RASA3 Ras GTPase-activating protein 3, Homo sapiens [Q14644] (entries 1 to 189 of 379)

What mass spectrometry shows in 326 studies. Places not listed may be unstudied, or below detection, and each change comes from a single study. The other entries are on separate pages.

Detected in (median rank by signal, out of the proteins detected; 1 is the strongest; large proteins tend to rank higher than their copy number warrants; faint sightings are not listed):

platelets: no. 210 of 3100 (7 studies, 160 to 560)
blood platelets: no. 250 of 2600 (4 studies, 110 to 390)
peripheral blood mononuclear cells: no. 850 of 6100 (4 studies, 250 to 2700)
foreskin fibroblasts: no. 1100 of 7200 (1 study)
occipital artery: no. 860 of 4200 (1 study)
osteoblasts: no. 1100 of 7100 (1 study)
CD4+CCR6+ T cells: no. 1000 of 5000 (1 study)
TIG-3 cells: no. 1200 of 6700 (1 study)
naive T cells: no. 1200 of 5400 (1 study)
giant cell tumor of bone cells: no. 1500 of 7000 (1 study)
bone marrow mesenchymal stem cells: no. 1300 of 5500 (2 studies, 1200 to 1500)
1BR3-hTERT cells: no. 1700 of 7400 (1 study)
PL-21 cells: no. 1500 of 5700 (1 study)
renal proximal tubular epithelial cells (Homo sapiens with BK polyomavirus): no. 1700 of 7500 (1 study)
memory T cells: no. 1500 of 5500 (1 study)
renal proximal tubular epithelial cells: no. 1700 of 7500 (1 study)
dermal microvascular endothelial cells: no. 1700 of 6500 (1 study)
MRC-5 cells (Homo sapiens with Simian adenovirus Y25 with Severe acute respiratory syndrome coronavirus 2): no. 1600 of 5900 (1 study)
HFFF2 cells: no. 1700 of 6700 (1 study)
fibroblasts (Homo sapiens with Murine respirovirus): no. 1900 of 7300 (1 study)
MO3.13 cells: no. 900 of 1600 (1 study)
THP-1 macrophages (Homo sapiens with Vaccinia virus): no. 1900 of 7200 (1 study)
osteosarcoma cells: no. 1900 of 7100 (1 study)
HFFF-TERT fibroblasts (Homo sapiens with Human betaherpesvirus 5): no. 1800 of 6200 (1 study)
blood: no. 1300 of 3400 (1 study)
MDA-MB-231-LM2 cells: no. 1800 of 5600 (1 study)
MM6 cells: no. 1800 of 5900 (1 study)
temporal artery: no. 1600 of 4200 (1 study)
pheochromocytoma cells: no. 1500 of 3600 (1 study)
ovarian clear cell carcinoma cells: no. 1900 of 6100 (1 study)
MRC-5 cells: no. 1700 of 4700 (2 studies, 1600 to 1700)
Mono-Mac-6 cells: no. 1900 of 6000 (1 study)
kidney tubular epithelial cells: no. 2400 of 9200 (1 study)
JJN-3 cells: no. 2300 of 8400 (1 study)
iPSC-derived neuronal cells: no. 2200 of 7600 (1 study)
fibroblasts: no. 2200 of 7300 (3 studies, 1900 to 3400)
MOLM-13 cells: no. 1900 of 5800 (3 studies, 1200 to 3700)
CD3+ T cells: no. 1400 of 3100 (1 study)
ML-2 cells: no. 2000 of 5800 (1 study)
regulatory T cells: no. 1500 of 3100 (1 study)
substantia nigra: no. 1900 of 5200 (1 study)
PLB-985 cells: no. 2100 of 5900 (1 study)
HL-60 cells: no. 2000 of 5700 (3 studies, 740 to 3600)
mesenchymal stem cells: no. 2200 of 6900 (2 studies, 1800 to 2600)
mesangial cells: no. 2300 of 6800 (1 study)
conventional CD4+ T cells: no. 1500 of 3000 (1 study)
NCI-H929 cells: no. 2600 of 8500 (1 study)
TEX cells: no. 2300 of 6800 (1 study)
OCI cells: no. 1500 of 2900 (1 study)
SK-BR-3 cells: no. 2100 of 5600 (1 study)
SKM-1 cells: no. 2300 of 6000 (1 study)
Jurkat cells: no. 2500 of 7600 (4 studies, 1800 to 5000)
HFFF-TERT fibroblasts: no. 2400 of 6900 (2 studies, 2200 to 2700)
WM239A cells: no. 2500 of 7200 (1 study)
HFFF-TERT fibroblasts (Homo sapiens with Vaccinia virus): no. 2500 of 6900 (2 studies, 2300 to 2700)
NALM-6 cells: no. 2700 of 8100 (1 study)
germinal vesicle oocytes: no. 2400 of 6000 (1 study)
cancer-associated fibroblasts: no. 2600 of 6700 (2 studies, 2500 to 2600)
iPSC-derived neural cells: no. 2900 of 8300 (1 study)
lentoid bodies: no. 2900 of 8700 (1 study)
SUM159PT cells: no. 2500 of 6000 (4 studies, 1700 to 3800)
1321N1 cells: no. 3300 of 11000 (1 study)
brain: no. 2600 of 6300 (1 study)
OVCAR-8 cells: no. 2700 of 6600 (1 study)
NCI-H1568 cells: no. 2800 of 7200 (1 study)
meibomian gland carcinoma cells: no. 2000 of 3800 (1 study)
hTERT RPE-1 cells: no. 2900 of 7800 (2 studies, 1400 to 4400)
astrocytes: no. 2500 of 5600 (1 study)
HFE145 cells: no. 1600 of 2400 (1 study)
HFF-1 cells (Homo sapiens with Monkeypox virus): no. 1900 of 3000 (1 study)
mammary epithelial and breast cancer cell lines: no. 2200 of 4300 (1 study)
OCI-AML5 cells: no. 2600 of 5900 (1 study)
RCC4 cells: no. 2700 of 6300 (1 study)
SNU-387 cells: no. 2700 of 6300 (2 studies, 2000 to 3500)
liver: no. 2800 of 6300 (2 studies, 490 to 5000)
heart left ventricle: no. 1800 of 2500 (1 study)
THP-1 macrophages: no. 2800 of 6300 (2 studies, 2100 to 3500)
NB4 cells: no. 2700 of 6000 (1 study)
left atrium: no. 2600 of 5300 (1 study)
prefrontal cortex: no. 3300 of 8500 (1 study)
white matter: no. 3000 of 6900 (1 study)
iPSC-derived astrocytes (Homo sapiens with JC polyomavirus): no. 3100 of 7600 (1 study)
skin fibroblasts: no. 2600 of 5100 (4 studies, 2100 to 2800)
HFFF-TERT fibroblasts (Homo sapiens with human cytomegalovirus): no. 2700 of 5800 (1 study)
lung microvascular endothelial cells: no. 2500 of 4600 (1 study)
dermal fibroblasts: no. 2800 of 5800 (6 studies, 1300 to 3400)
dental pulp stem cells: no. 2500 of 4400 (1 study)
induced neurons: no. 3200 of 7600 (3 studies, 2900 to 4700)
soleus muscle: no. 2800 of 5800 (1 study)
SEM cells: no. 3400 of 8100 (1 study)
embryoid bodies: no. 3200 of 7200 (1 study)
GAMG cells: no. 3200 of 7000 (2 studies, 2900 to 3400)
synovial fibroblasts: no. 2900 of 6000 (1 study)
iPSC-derived macrophages: no. 3200 of 7200 (2 studies, 3000 to 3500)
LM2 cells: no. 3300 of 7400 (1 study)
CD4+ T cells: no. 3400 of 7700 (2 studies, 1900 to 4900)
THP-1 cells: no. 3000 of 6100 (9 studies, middle half 2500 to 3600)
bone marrow plasma cells: no. 3000 of 5900 (1 study)
RKO cells: no. 3300 of 7000 (3 studies, 2100 to 3700)
UM-UC-3 cells: no. 2800 of 5200 (1 study)
brain microvascular endothelial cells: no. 2800 of 5100 (4 studies, 2300 to 3600)
U-937 cells: no. 3100 of 6100 (4 studies, 1300 to 4000)
astrocytes (Homo sapiens with Severe acute respiratory syndrome coronavirus 2): no. 3000 of 5600 (1 study)
astrocytes (Homo sapiens with Human immunodeficiency virus 1 with Severe acute respiratory syndrome coronavirus 2): no. 3000 of 5600 (1 study)
BJ-5ta cells: no. 3200 of 6400 (1 study)
AMO-1 cells: no. 2900 of 5300 (1 study)
synovial membrane: no. 3400 of 7000 (1 study)
HEL92.1.7 cells: no. 3100 of 5800 (1 study)
right atrium: no. 2900 of 5300 (1 study)
glioblastoma: no. 3700 of 8300 (2 studies, 3200 to 4200)
iPSC-derived endothelial cells: no. 3300 of 6700 (1 study)
HT-1080 cells: no. 3800 of 8500 (2 studies, 3500 to 4100)
fibroblasts (Homo sapiens with Human betaherpesvirus 5): no. 3400 of 6900 (1 study)
KBM-7 cells: no. 3600 of 7500 (1 study)
cultured adipocytes: no. 3200 of 6000 (1 study)
EOL-1 cells: no. 3200 of 5900 (1 study)
U-87 MG cells: no. 3700 of 7900 (2 studies, 2700 to 4700)
KYSE-270 cells: no. 3800 of 8300 (1 study)
Ishikawa cells: no. 3500 of 6800 (1 study)
SW620 cells: no. 3500 of 6800 (3 studies, 1800 to 3800)
cholangiocytes: no. 3600 of 7500 (1 study)
SW1990 cells: no. 3500 of 7000 (1 study)
liver sinusoidal endothelial cells: no. 3500 of 6800 (1 study)
T cells: no. 2700 of 4000 (3 studies, 1600 to 2700)
HT-29 cells: no. 4100 of 9100 (3 studies, 1600 to 4800)
brain endothelial cells: no. 3900 of 8500 (1 study)
microglia: no. 3600 of 7200 (1 study)
blood outgrowth endothelial cells: no. 3900 of 8300 (1 study)
gingival fibroblasts (Homo sapiens with Human alphaherpesvirus 1): no. 3100 of 5200 (1 study)
subcutaneous adipose tissue: no. 2700 of 3900 (1 study)
T47D cells: no. 3200 of 5600 (1 study)
pancreatic tumor: no. 3900 of 8200 (2 studies, 2700 to 5100)
SNU-C5 cells (Homo sapiens with Escherichia coli): no. 4100 of 9100 (1 study)
LPS141 cells: no. 3500 of 6600 (1 study)
SK-MEL-147 cells: no. 3900 of 8000 (1 study)
KM12SM cells: no. 3600 of 6700 (1 study)
SNU-C5 cells: no. 3900 of 8000 (1 study)
HFFF2 cells (Homo sapiens with Human betaherpesvirus 5): no. 3600 of 6800 (1 study)
skull bone marrow: no. 2900 of 4300 (1 study)
HUVEC: no. 3800 of 7500 (4 studies, 2800 to 4600)
A375 cells: no. 3900 of 8000 (5 studies, 2500 to 5000)
LS180 cells: no. 4600 of 11000 (1 study)
hepatic stellate cells: no. 3500 of 6400 (1 study)
liver endothelial cells: no. 4100 of 8400 (1 study)
SET-2 cells: no. 3400 of 5900 (1 study)
umbilical vein endothelial cells: no. 3600 of 6500 (1 study)
ARPE-19 cells: no. 4000 of 8300 (1 study)
MM.1S cells: no. 3700 of 6800 (5 studies, 1800 to 4100)
bone marrow mesenchymal stromal cells: no. 3400 of 5800 (1 study)
aortic endothelial cells: no. 4100 of 8600 (1 study)
kidney endothelial cells: no. 4100 of 8500 (1 study)
endothelial cells: no. 2900 of 4300 (1 study)
cerebral organoids: no. 3500 of 6300 (2 studies, 2900 to 4200)
lung endothelial cells: no. 4100 of 8500 (1 study)
cardiac endothelial cells: no. 4100 of 8400 (1 study)
OCI-AML3 cells: no. 3500 of 6000 (1 study)
iPSC-derived microglia: no. 3600 of 6500 (3 studies, 1800 to 3900)
endothelial colony forming cells: no. 4100 of 8300 (1 study)
K029A cells: no. 3700 of 6600 (1 study)
DKFZ-BT40 cells: no. 3400 of 5600 (1 study)
neural stem cells: no. 4200 of 8400 (2 studies, 2900 to 5400)
BT-474 cells: no. 3400 of 5600 (1 study)
SU.86.86 cells: no. 4100 of 7900 (1 study)
blastocyst: no. 3500 of 5800 (1 study)
IMR-90 cells: no. 4000 of 7500 (1 study)
melanoma: no. 4000 of 7400 (2 studies, 3900 to 4100)
embryonic stem cells: no. 4200 of 8000 (4 studies, 3500 to 5300)
MDA-MB-231 cells: no. 3800 of 6600 (11 studies, middle half 3000 to 4400)
breast: no. 4000 of 7300 (1 study)
CD34+ hematopoietic stem/progenitor cells: no. 3900 of 7000 (1 study)
U1 cells (Homo sapiens with Human immunodeficiency virus 1): no. 3800 of 6400 (1 study)
iPSC-derived neurons: no. 4200 of 7600 (2 studies, 3700 to 4600)
T24 cells: no. 4200 of 7700 (2 studies, 3400 to 5100)
bladder cancer cell lines: no. 3400 of 4900 (1 study)
aortic smooth muscle cells: no. 3500 of 5300 (1 study)
BT-549 cells: no. 4100 of 7200 (2 studies, 3800 to 4400)
K562 cells: no. 4200 of 7500 (10 studies, middle half 4000 to 4400)
SH-SY5Y cells: no. 4600 of 8900 (2 studies, 3100 to 6100)
valve interstitial cells: no. 4300 of 7600 (1 study)
HEL cells: no. 3600 of 5500 (1 study)
OV81.2 cells: no. 4200 of 7200 (1 study)
SW480 cells: no. 4400 of 7900 (5 studies, 2500 to 5800)
thoracic aorta: no. 4100 of 6800 (1 study)
HCT116 cells: no. 4600 of 8700 (5 studies, 3800 to 5300)
RS4;11 cells: no. 3800 of 5800 (1 study)
SK-MEL-28 cells: no. 5200 of 11000 (1 study)
temporal cortex: no. 3700 of 5300 (1 study)
HAP1 cells: no. 4300 of 7200 (3 studies, 3300 to 4800)
cancer cell lines: no. 4100 of 6600 (1 study)